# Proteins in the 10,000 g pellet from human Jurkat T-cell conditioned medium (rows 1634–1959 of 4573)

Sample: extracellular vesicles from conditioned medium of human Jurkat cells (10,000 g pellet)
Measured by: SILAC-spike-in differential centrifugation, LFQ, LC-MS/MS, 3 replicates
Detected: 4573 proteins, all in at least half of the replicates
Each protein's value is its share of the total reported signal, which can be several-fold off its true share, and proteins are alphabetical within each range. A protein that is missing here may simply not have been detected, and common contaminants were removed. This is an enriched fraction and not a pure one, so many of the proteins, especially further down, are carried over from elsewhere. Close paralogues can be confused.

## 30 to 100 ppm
gene,description,known location
AAK1,AP2-associated protein kinase 1,cell membrane and membrane
ABHD14B,Putative protein-lysine deacylase ABHD14B,cytoplasm and nucleus
ABI1,Abl interactor 1,cytoplasm and nucleus
ACSL3,Fatty acid CoA ligase Acsl3,mitochondrion and peroxisome
ACSS1,"Acetyl-coenzyme A synthetase 2-like, mitochondrial",mitochondrion
ADCY7,Adenylate cyclase type 7,membrane
ADD1,Alpha-adducin,cytoplasm and cytoskeleton
AEBP1,Adipocyte enhancer-binding protein 1,secreted and cytoplasm
ALDH18A1,Delta-1-pyrroline-5-carboxylate synthase,mitochondrion
ALYREF,THO complex subunit 4,nucleus and cytoplasm
ANKRD44,Serine/threonine-protein phosphatase 6 regulatory ankyrin repeat subunit B,
ANP32E,Acidic leucine-rich nuclear phosphoprotein 32 family member E,cytoplasm and nucleus
AP3B1,AP-3 complex subunit beta-1,cytoplasmic vesicle and clathrin-coated vesicle membrane
APIP,Methylthioribulose-1-phosphate dehydratase,cytoplasm
AQR,RNA helicase aquarius,nucleus and nucleoplasm
ARAP1,"Arf-GAP with Rho-GAP domain, ANK repeat and PH domain-containing protein 1",cytoplasm and Golgi
ARFIP1,Arfaptin-1,Golgi
ARHGAP9,Rho GTPase-activating protein 9,
ARMC8,Armadillo repeat-containing protein 8,nucleus and cytoplasm
ARPC1A,Actin-related protein 2/3 complex subunit 1A,cytoplasm and cytoskeleton
ARPC5L,Actin-related protein 2/3 complex subunit 5-like protein,cytoplasm and cytoskeleton
ATOX1,Copper transport protein ATOX1,
ATP1B1,Sodium/potassium-transporting ATPase subunit beta-1,cell membrane and apical cell membrane
ATP5MG,"ATP synthase F(0) complex subunit g, mitochondrial",mitochondrion
ATP5MK,"ATP synthase F(0) complex subunit k, mitochondrial",mitochondrion
B3GAT3,Galactosylgalactosylxylosylprotein 3-beta-glucuronosyltransferase 3,Golgi
BAG5,BAG family molecular chaperone regulator 5,
BAG6,Large proline-rich protein BAG6,cytoplasm and cytosol
BCAT1,"Branched-chain-amino-acid aminotransferase, cytosolic",cytoplasm
BIN1,Myc box-dependent-interacting protein 1,nucleus and cytoplasm
BIRC5,Baculoviral IAP repeat-containing protein 5,cytoplasm and nucleus
BIRC6,Dual E2 ubiquitin-conjugating enzyme/E3 ubiquitin-protein ligase BIRC6,Golgi and endosome
BROX,BRO1 domain-containing protein BROX,nucleus
C12orf57,Protein C10,cytoplasm
CAPN5,Calpain-5,
CASP6,Caspase-6,cytoplasm and nucleus
CC2D1A,Coiled-coil and C2 domain-containing protein 1A,cytoplasm and nucleus
CC2D1B,Coiled-coil and C2 domain-containing protein 1B,nucleus
CCDC124,Coiled-coil domain-containing protein 124,cytoplasm and cytoskeleton
CCDC6,Coiled-coil domain-containing protein 6,cytoplasm and cytoskeleton
CCDC88C,Protein Daple,cytoplasm and cell junction
CD48,CD48 antigen,cell membrane and membrane raft
CD7,T-cell antigen CD7,membrane
CDK2,Cyclin-dependent kinase 2,cytoplasm and cytoskeleton
CDK5,Cyclin-dependent kinase 5,cytoplasm and nucleus
CERT1,Ceramide transfer protein,cytoplasm and Golgi
CFAP20,Cilia- and flagella-associated protein 20,nucleus and cytoplasm
CHD1,Chromodomain-helicase-DNA-binding protein 1,nucleus and cytoplasm
CHMP6,Charged multivesicular body protein 6,endomembrane system and endosome membrane
CLASP1,CLIP-associating protein 1,cytoplasm and cytoskeleton
CLDND1,Claudin domain-containing protein 1,cell junction and tight junction
CLIP1,CAP-Gly domain-containing linker protein 1,cytoplasm and cytoskeleton
CLUH,Clustered mitochondria protein homolog,cytoplasm and cytoplasmic granule
CMPK1,UMP-CMP kinase,nucleus and cytoplasm
COMMD4,COMM domain-containing protein 4,cytoplasm and nucleus
CPNE1,Copine-1,nucleus and cytoplasm
CPPED1,Serine/threonine-protein phosphatase CPPED1,cytoplasm
CPSF7,Cleavage and polyadenylation specificity factor subunit 7,nucleus and cytoplasm
CRIP1,Cysteine-rich protein 1,
CSNK1A1/CSNK1A1L,Casein kinase I isoform alpha,cytoplasm and cytoskeleton
CSNK1G1,Casein kinase I isoform gamma-1,cytoplasm
CSPP1,Centrosome and spindle pole-associated protein 1,cytoplasm and cytoskeleton
CTSC,Dipeptidyl peptidase 1,lysosome
CUL1,Cullin-1,
CUL4B,Cullin-4B,cytoplasm and nucleus
CUTA,Protein CutA,
CXorf38,Uncharacterized protein CXorf38,
CYTH1,Cytohesin-1,cell membrane and cytoplasm
DAZAP1,DAZ-associated protein 1,cytoplasm and nucleus
DBI,Acyl-CoA-binding protein,endoplasmic reticulum and Golgi
DCPS,m7GpppX diphosphatase,cytoplasm and nucleus
DCTPP1,dCTP pyrophosphatase 1,mitochondrion and nucleus
DCXR,L-xylulose reductase,membrane
DDX24,ATP-dependent RNA helicase DDX24,cytoplasm and nucleus
DDX42,ATP-dependent RNA helicase DDX42,cytoplasm and nucleus
DENND11,DENN domain-containing protein 11,
DENR,Density-regulated protein,cytoplasm
DFFA,DNA fragmentation factor subunit alpha,cytoplasm
DGKZ,Diacylglycerol kinase zeta,nucleus and cytoplasm
DHFR,Dihydrofolate reductase,mitochondrion and cytoplasm
DHX16,Pre-mRNA-splicing factor ATP-dependent RNA helicase DHX16,nucleus and nucleoplasm
DLGAP5,Disks large-associated protein 5,nucleus and cytoplasm
DNAJC8,DnaJ homolog subfamily C member 8,nucleus
DNM1L,Dynamin-1-like protein,cytoplasm and cytosol
DNPEP,Aspartyl aminopeptidase,cytoplasm
DPP9,Dipeptidyl peptidase 9,cytoplasm and cytosol
DYNC2H1,Cytoplasmic dynein 2 heavy chain 1,cytoplasm and cytoskeleton
DYNLRB1,Dynein light chain roadblock-type 1,cytoplasm and cytoskeleton
ECE1,Endothelin-converting enzyme 1,cell membrane
ECHDC1,Ethylmalonyl-CoA decarboxylase,cytoplasm and cytosol
ECHS1,"Enoyl-CoA hydratase, mitochondrial",mitochondrion
ECPAS,Proteasome adapter and scaffold protein ECM29,endoplasmic reticulum and endosome
ECT2,Protein ECT2,nucleus and cytoplasm
EDC3,Enhancer of mRNA-decapping protein 3,cytoplasm and p-body
EDF1,Endothelial differentiation-related factor 1,cytoplasm and nucleus
EEFSEC,Selenocysteine-specific elongation factor,cytoplasm and nucleus
EFL1,Elongation factor-like GTPase 1,
EIF4E,Eukaryotic translation initiation factor 4E,cytoplasm and p-body
ELMO2,Engulfment and cell motility protein 2,cytoplasm and cytosol
ENPP1,Ectonucleotide pyrophosphatase/phosphodiesterase family member 1,cell membrane and basolateral cell membrane
ENSA,Alpha-endosulfine,cytoplasm
EPB41L5,Band 4.1-like protein 5,cytoplasm and cell junction
ERP44,Endoplasmic reticulum resident protein 44,endoplasmic reticulum
EXOC5,Exocyst complex component 5,cytoplasm and midbody
EXOSC10,Exosome complex component 10,cytoplasm and nucleus
FAM114A2,Protein FAM114A2,
FAM234A,Protein FAM234A,membrane
FAM98B,Protein FAM98B,nucleus and cytoplasm
FAU,Ubiquitin-like FUBI-ribosomal protein eS30 fusion protein,cytoplasm and nucleus
FECH,"Ferrochelatase, mitochondrial",mitochondrion
FIBP,Acidic fibroblast growth factor intracellular-binding protein,nucleus and endomembrane system
FRG1,Protein FRG1,nucleus and cajal body
FSD1,Fibronectin type III and SPRY domain-containing protein 1,cytoplasm and cytoskeleton
FUBP3,Far upstream element-binding protein 3,nucleus
G3BP2,Ras GTPase-activating protein-binding protein 2,cytoplasm and stress granule
GABARAPL2,Gamma-aminobutyric acid receptor-associated protein-like 2,cytoplasmic vesicle and autophagosome
GALK2,N-acetylgalactosamine kinase,
GAS2,Growth arrest-specific protein 2,cytoplasm and cytoskeleton
GATAD2A,Transcriptional repressor p66-alpha,nucleus and chromosome
GATD3,"Glutamine amidotransferase-like class 1 domain-containing protein 3, mitochondrial",mitochondrion
GBF1,Golgi-specific brefeldin A-resistance guanine nucleotide exchange factor 1,Golgi and endoplasmic reticulum
GFM1,"Elongation factor G, mitochondrial",mitochondrion
GGT1/GGT2P/GGT3P,Glutathione hydrolase 1 proenzyme,cell membrane
GIT2,ARF GTPase-activating protein GIT2,
GMFB,Glia maturation factor beta,
GMFG,Glia maturation factor gamma,
GSN,Gelsolin,cytoplasm and cytoskeleton
GSTM1,Glutathione S-transferase Mu 1,cytoplasm
GSTM2,Glutathione S-transferase Mu 2,cytoplasm
GTSF1,Gametocyte-specific factor 1,cytoplasm
GUK1,Guanylate kinase,photoreceptor inner segment and cytoplasm
GYS1,"Glycogen [starch] synthase, muscle",
H1-10,Histone H1.10,nucleus and chromosome
H1-2,Histone H1.2,nucleus and chromosome
HACD3,Very-long-chain (3R)-3-hydroxyacyl-CoA dehydratase 3,endoplasmic reticulum
HADH,"Hydroxyacyl-coenzyme A dehydrogenase, mitochondrial",mitochondrion
HADHB,"Trifunctional enzyme subunit beta, mitochondrial",mitochondrion and endoplasmic reticulum
HDDC2,5'-deoxynucleotidase HDDC2,
HEBP2,Heme-binding protein 2,cytoplasm and mitochondrion
HERC4,Probable E3 ubiquitin-protein ligase HERC4,cytoplasm and cytosol
HGH1,Protein HGH1 homolog,
HINT2,Adenosine 5'-monophosphoramidase HINT2,mitochondrion
HINT3,Adenosine 5'-monophosphoramidase HINT3,cytoplasm and nucleus
HNRNPUL1,Heterogeneous nuclear ribonucleoprotein U-like protein 1,nucleus
HOOK3,Protein Hook homolog 3,cytoplasm and cytoskeleton
HSBP1,Heat shock factor-binding protein 1,nucleus
HSP90AB4P,Putative heat shock protein HSP 90-beta 4,cytoplasm
HSPH1,Heat shock protein 105 kDa,cytoplasm
IFT25,Intraflagellar transport protein 25 homolog,cell projection and cilium
IKZF1,DNA-binding protein Ikaros,nucleus and cytoplasm
IL1RAP,Interleukin-1 receptor accessory protein,cell membrane and secreted
IMPDH1,Inosine-5'-monophosphate dehydrogenase 1,cytoplasm and nucleus
ITGAV,Integrin alpha-V,cell membrane and cell junction
ITGB3,Integrin beta-3,cell membrane and cell projection
JPT2,Jupiter microtubule associated homolog 2,cytoplasm and nucleus
KCTD10,BTB/POZ domain-containing adapter for CUL3-mediated RhoA degradation protein 3,nucleus
KCTD2,BTB/POZ domain-containing protein KCTD2,
KDM1A,Lysine-specific histone demethylase 1A,nucleus and chromosome
KPNA1,Importin subunit alpha-5,cytoplasm and nucleus
LAMTOR1,Ragulator complex protein LAMTOR1,lysosome and late endosome membrane
LAS1L,Ribosomal biogenesis protein LAS1L,nucleus and nucleolus
LIG3,DNA ligase 3,mitochondrion and nucleus
LRP8,Low-density lipoprotein receptor-related protein 8,cell membrane and secreted
LRRC40,Leucine-rich repeat-containing protein 40,
LSM12,Protein LSM12,cytoplasm
LSM4,U6 snRNA-associated Sm-like protein LSm4,nucleus
LUC7L3,Luc7-like protein 3,nucleus
LYPLAL1,Lysophospholipase-like protein 1,cytoplasm and cytosol
MACROH2A1,Core histone macro-H2A.1,nucleus and chromosome
MAP4K1,Mitogen-activated protein kinase kinase kinase kinase 1,
MAPKAPK3,MAP kinase-activated protein kinase 3,nucleus and cytoplasm
MARK3,MAP/microtubule affinity-regulating kinase 3,cell membrane and cell projection
MCTS1,Malignant T-cell-amplified sequence 1,cytoplasm
MLEC,Malectin,endoplasmic reticulum
MRI1,Methylthioribose-1-phosphate isomerase,nucleus and cytoplasm
MRPL12,Large ribosomal subunit protein bL12m,mitochondrion
MTHFD2,"Bifunctional methylenetetrahydrofolate dehydrogenase/cyclohydrolase, mitochondrial",mitochondrion
MTM1,Myotubularin,cytoplasm and cell membrane
MYCBP2,E3 ubiquitin-protein ligase MYCBP2,nucleus and cell projection
NAA10,N-alpha-acetyltransferase 10,cytoplasm and nucleus
NBEAL2,Neurobeachin-like protein 2,endoplasmic reticulum
NIF3L1,NIF3-like protein 1,cytoplasm and nucleus
NIPAL4,Magnesium transporter NIPA4,cell membrane
NIPSNAP1,Protein NipSnap homolog 1,mitochondrion
NLE1,Notchless protein homolog 1,nucleus and nucleolus
NMT1,Glycylpeptide N-tetradecanoyltransferase 1,cytoplasm and cytosol
NNT,"NAD(P) transhydrogenase, mitochondrial",mitochondrion
NOP2,28S rRNA (cytosine(4447)-C(5))-methyltransferase,nucleus and nucleolus
NPC2,NPC intracellular cholesterol transporter 2,secreted and endoplasmic reticulum
NRAS,GTPase NRas,cell membrane and Golgi
NSDHL,"Sterol-4-alpha-carboxylate 3-dehydrogenase, decarboxylating",endoplasmic reticulum and lipid droplet
NT5E,5'-nucleotidase,cell membrane
NTPCR,Cancer-related nucleoside-triphosphatase,
NUBP2,Cytosolic Fe-S cluster assembly factor NUBP2,nucleus and cytoplasm
NUCB2,Nucleobindin-2,Golgi and membrane
NUP205,Nuclear pore complex protein Nup205,nucleus and nuclear pore complex
NUP58,Nucleoporin p58/p45,nucleus and nuclear pore complex
NUP62,Nuclear pore glycoprotein p62,nucleus and nuclear pore complex
OAT,"Ornithine aminotransferase, mitochondrial",mitochondrion
OSBPL9,Oxysterol-binding protein-related protein 9,late endosome membrane and Golgi
PACSIN3,Protein kinase C and casein kinase substrate in neurons protein 3,cytoplasm and cell membrane
PAF1,RNA polymerase II-associated factor 1 homolog,nucleus
PAFAH1B2,Platelet-activating factor acetylhydrolase IB subunit alpha2,cytoplasm
PAK1,Serine/threonine-protein kinase PAK 1,cytoplasm and cell junction
PAK4,Serine/threonine-protein kinase PAK 4,cytoplasm
PALD1,Paladin,cytoplasm and cytosol
PCID2,PCI domain-containing protein 2,cytoplasm and nucleus
PCYT2,Ethanolamine-phosphate cytidylyltransferase,
PDE12,"2',5'-phosphodiesterase 12",mitochondrion
PDHB,"Pyruvate dehydrogenase E1 component subunit beta, mitochondrial",mitochondrion
PELO,Protein pelota homolog,cytoplasm
PFDN5,Prefoldin subunit 5,nucleus and cytoplasm
PGM2L1,"Glucose 1,6-bisphosphate synthase",cytoplasm and cytosol
PGP,Glycerol-3-phosphate phosphatase,
PHF6,PHD finger protein 6,nucleus and nucleolus
PHPT1,14 kDa phosphohistidine phosphatase,cytoplasm
PIK3CA,"Phosphatidylinositol 4,5-bisphosphate 3-kinase catalytic subunit alpha isoform",
PITPNA,Phosphatidylinositol transfer protein alpha isoform,cytoplasm and nucleus
PKN2,Serine/threonine-protein kinase N2,cytoplasm and nucleus
PLCB3,"1-phosphatidylinositol 4,5-bisphosphate phosphodiesterase beta-3",cytoplasm and membrane
PLEKHO2,Pleckstrin homology domain-containing family O member 2,
PLSCR1,Phospholipid scramblase 1,cell membrane and nucleus
PMM2,Phosphomannomutase 2,cytoplasm
PMPCB,Mitochondrial-processing peptidase subunit beta,mitochondrion
POLE,DNA polymerase epsilon catalytic subunit A,nucleus
PPA2,"Inorganic pyrophosphatase 2, mitochondrial",mitochondrion
PPCS,Phosphopantothenate--cysteine ligase,
PPFIBP2,Liprin-beta-2,
PPME1,Protein phosphatase methylesterase 1,
PRPSAP1,Phosphoribosyl pyrophosphate synthase-associated protein 1,
PSEN1,Presenilin-1,endoplasmic reticulum and Golgi
PSIP1,PC4 and SFRS1-interacting protein,nucleus
PSME3,Proteasome activator complex subunit 3,nucleus and cytoplasm
PTER,N-acetyltaurine hydrolase,cytoplasm and cytosol
PTPN1,Tyrosine-protein phosphatase non-receptor type 1,endoplasmic reticulum
QDPR,Dihydropteridine reductase,
RAB2B,Ras-related protein Rab-2B,cell membrane and endoplasmic reticulum
RAB4A,Ras-related protein Rab-4A,membrane and cytoplasm
RABEP1,Rab GTPase-binding effector protein 1,cytoplasm and early endosome
RABGGTB,Geranylgeranyl transferase type-2 subunit beta,
RAD23B,UV excision repair protein RAD23 homolog B,nucleus and cytoplasm
RASA1,Ras GTPase-activating protein 1,cytoplasm
RBM12,RNA-binding protein 12,nucleus
RBM25,RNA-binding protein 25,nucleus and cytoplasm
RCC1,Regulator of chromosome condensation,nucleus and chromosome
RGS19,Regulator of G-protein signaling 19,membrane
RIC8A,Chaperone Ric-8A,cytoplasm and cell cortex
RNF126,E3 ubiquitin-protein ligase RNF126,cytoplasm and nucleus
RO60,RNA-binding protein RO60,cytoplasm
RPL23A,Large ribosomal subunit protein uL23,cytoplasm and nucleus
RPL29,Large ribosomal subunit protein eL29,cytoplasm
RPL36,Large ribosomal subunit protein eL36,cytoplasm and cytosol
RPL37A,Large ribosomal subunit protein eL43,cytoplasm
RSPRY1,RING finger and SPRY domain-containing protein 1,secreted
RTN3,Reticulon-3,endoplasmic reticulum and Golgi
RTTN,Rotatin,cytoplasm and cytoskeleton
SACM1L,Phosphatidylinositol-3-phosphatase SAC1,endoplasmic reticulum and Golgi
SAFB,Scaffold attachment factor B1,nucleus
SATB1,DNA-binding protein SATB1,nucleus and pml body
SCP2,Sterol carrier protein 2,peroxisome and cytoplasm
SEPHS1,"Selenide, water dikinase 1",cell membrane and nucleus
SERINC3,Serine incorporator 3,cell membrane and Golgi
SF1,Splicing factor 1,nucleus
SF3B6,Splicing factor 3B subunit 6,nucleus
SH2D1A,SH2 domain-containing protein 1A,cytoplasm
SHPK,Sedoheptulokinase,cytoplasm
SLC38A2,Sodium-coupled neutral amino acid symporter 2,cell membrane
SLC39A10,Zinc transporter ZIP10,cell membrane and apical cell membrane
SLC5A6,Sodium-dependent multivitamin transporter,cell membrane and apical cell membrane
SMARCAD1,SWI/SNF-related matrix-associated actin-dependent regulator of chromatin subfamily A containing DEAD/H box 1,nucleus and chromosome
SMG1,Serine/threonine-protein kinase SMG1,nucleus and cytoplasm
SNRNP40,U5 small nuclear ribonucleoprotein 40 kDa protein,nucleus
SNRPB/SNRPN,Small nuclear ribonucleoprotein-associated proteins B and B',cytoplasm and cytosol
SPAG9,C-Jun-amino-terminal kinase-interacting protein 4,cytoplasm and perinuclear region
SPTLC1,Serine palmitoyltransferase 1,endoplasmic reticulum
SRGAP2,SLIT-ROBO Rho GTPase-activating protein 2,cell membrane and cell projection
SSNA1,Microtubule nucleation factor SSNA1,nucleus and cytoplasm
STAM,Signal transducing adapter molecule 1,cytoplasm and early endosome membrane
STK3,Serine/threonine-protein kinase 3,cytoplasm and nucleus
STRN,Striatin,cytoplasm and membrane
STT3A,Dolichyl-diphosphooligosaccharide--protein glycosyltransferase subunit STT3A,endoplasmic reticulum
STX7,Syntaxin-7,early endosome membrane
SUMO1,Small ubiquitin-related modifier 1,nucleus and cytoplasm
TACC3,Transforming acidic coiled-coil-containing protein 3,cytoplasm and cytoskeleton
TCOF1,Treacle protein,nucleus and nucleolus
TFG,Protein TFG,endoplasmic reticulum
THOC3,THO complex subunit 3,nucleus
THOC5,THO complex subunit 5,nucleus and cytoplasm
THOC6,THO complex subunit 6,nucleus
THUMPD3,tRNA (guanine(6)-N(2))-methyltransferase THUMP3,cytoplasm
TIAL1,Nucleolysin TIAR,nucleus and cytoplasm
TIMM13,Mitochondrial import inner membrane translocase subunit Tim13,mitochondrion
TM9SF2,Transmembrane 9 superfamily member 2,endosome membrane and Golgi
TMED2,Transmembrane emp24 domain-containing protein 2,cytoplasmic vesicle membrane and cytoplasmic vesicle
TNFAIP8,Tumor necrosis factor alpha-induced protein 8,cytoplasm
TNFRSF8,Tumor necrosis factor receptor superfamily member 8,cell membrane and cytoplasm
TNPO2,Transportin-2,cytoplasm and nucleus
TOP1,DNA topoisomerase 1,nucleus and nucleolus
TRAPPC6B,Trafficking protein particle complex subunit 6B,Golgi and endoplasmic reticulum
TRAV8-2/TRAV8-4,T cell receptor alpha variable 8-2,cell membrane
TRIM26,Tripartite motif-containing protein 26,cytoplasm and nucleus
TRIOBP,TRIO and F-actin-binding protein,nucleus and cytoplasm
TSNAX,Translin-associated protein X,cytoplasm and perinuclear region
TTC4,Tetratricopeptide repeat protein 4,nucleus and nucleoplasm
TUBGCP2,Gamma-tubulin complex component 2,cytoplasm and cytoskeleton
UBA3,NEDD8-activating enzyme E1 catalytic subunit,
UBE2L3,Ubiquitin-conjugating enzyme E2 L3,nucleus and cytoplasm
UBR1,E3 ubiquitin-protein ligase UBR1,cytoplasm and cytosol
UCK2,Uridine-cytidine kinase 2,
UGGT1,UDP-glucose:glycoprotein glucosyltransferase 1,endoplasmic reticulum
USP39,Ubiquitin carboxyl-terminal hydrolase 39,nucleus
VPS26A,Vacuolar protein sorting-associated protein 26A,cytoplasm and endosome membrane
VPS33A,Vacuolar protein sorting-associated protein 33A,cytoplasmic vesicle and late endosome membrane
VRK1,Serine/threonine-protein kinase VRK1,nucleus and cytoplasm
WASHC4,WASH complex subunit 4,early endosome
WDR12,Ribosome biogenesis protein WDR12,nucleus and nucleolus
WDR26,WD repeat-containing protein 26,cytoplasm and nucleus
WDR44,WD repeat-containing protein 44,cytoplasm and cytosol
WDR82,WD repeat-containing protein 82,nucleus and chromosome
WNK1,Serine/threonine-protein kinase WNK1,cytoplasm and nucleus
XRN1,5'-3' exoribonuclease 1,cytoplasm
YBX3,Y-box-binding protein 3,cytoplasm and nucleus
YKT6,Synaptobrevin homolog YKT6,cytoplasm and cytosol
ZC3H15,Zinc finger CCCH domain-containing protein 15,cytoplasm and nucleus
ZYX,Zyxin,cytoplasm and cytoskeleton
ZZEF1,Zinc finger ZZ-type and EF-hand domain-containing protein 1,